Title: hsp20-4 – Heat shock protein Hsp20, Nitrososphaera viennensis

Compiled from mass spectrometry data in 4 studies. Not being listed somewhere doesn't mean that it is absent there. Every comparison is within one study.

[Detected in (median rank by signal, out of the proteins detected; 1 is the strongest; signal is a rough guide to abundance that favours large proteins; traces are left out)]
- cultured cells — rank 9 of 1100 (2 studies)

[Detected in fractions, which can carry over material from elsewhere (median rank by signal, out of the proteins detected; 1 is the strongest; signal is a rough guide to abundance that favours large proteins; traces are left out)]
- cultured cells, acid-extracted chromatin proteins — rank 16 of 97 (1 study)
- cultured cells, membranes — rank 150 of 530 (1 study)